Title: Limd1, LIM domain-containing protein 1 in Rattus norvegicus

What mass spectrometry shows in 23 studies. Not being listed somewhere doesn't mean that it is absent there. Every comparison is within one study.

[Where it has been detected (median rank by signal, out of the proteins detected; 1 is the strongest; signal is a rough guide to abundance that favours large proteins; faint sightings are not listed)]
• lung | rank 1600 of 5100 (3 studies, 1400 to 3400)
• heart | rank 1800 of 4200 (8 studies, middle half 1300 to 2300)
• spleen | rank 1600 of 2600 (1 study)
• left ventricle | rank 2300 of 5400 (1 study)
• heart ventricle | rank 1500 of 2100 (1 study)
• right ventricle | rank 2300 of 5300 (1 study)
• atrial cardiomyocytes | rank 2200 of 4400 (1 study)
• RCS cells | rank 2000 of 3400 (1 study)
• right atrium | rank 2700 of 5700 (1 study)
• left atrium | rank 2700 of 5600 (1 study)
• cardiomyocytes | rank 2600 of 4700 (2 studies, 2500 to 2700)
• heart primordium | rank 3400 of 7200 (1 study)
• thymus | rank 2600 of 3800 (1 study)
• primitive heart tube | rank 3500 of 7100 (1 study)
• bone marrow mesenchymal stromal cells | rank 3700 of 7300 (1 study)
• glomerulus | rank 4100 of 6200 (1 study)
• NR8383 cells | rank 4100 of 6000 (1 study)
• frontal cortex | rank 4700 of 6700 (1 study)

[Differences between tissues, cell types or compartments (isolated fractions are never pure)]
• Rattus norvegicus | kidney vs lung | 3.2x lower (n=8, technical repeats)

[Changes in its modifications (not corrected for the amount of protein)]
• S233 phosphorylation (B5DEH0): differentiated rat L6 myotubes | DNP vs untreated | 2.9x lower (n=4)
• S233 phosphorylation (B5DEH0): differentiated rat L6 myotubes | aripiprazole vs untreated | 1.5x lower (n=4)
• S233 phosphorylation (B5DEH0): differentiated rat L6 myotubes | hyperosmotic stress vs untreated | 1.6x lower (n=3)
• S304 phosphorylation (B5DEH0): differentiated rat L6 myotubes | DNP vs untreated | 3.9x lower (n=4)
• S304 phosphorylation (B5DEH0): differentiated rat L6 myotubes | hyperosmotic stress vs untreated | 2.9x lower (n=3)